**XPNPEP3 X-prolyl aminopeptidase 3 in Chlorocebus sabaeus**

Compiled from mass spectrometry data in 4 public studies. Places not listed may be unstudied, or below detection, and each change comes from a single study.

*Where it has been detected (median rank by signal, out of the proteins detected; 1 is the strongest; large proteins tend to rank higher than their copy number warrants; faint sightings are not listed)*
  Vero E6 cells (Chlorocebus sabaeus with Severe acute respiratory syndrome coronavirus 2) — no. 1700 of 4400 (3 studies, 1300 to 2900)
  COS-7 cells — no. 3500 of 7900 (1 study)
  Vero E6 cells — no. 3100 of 6100 (1 study)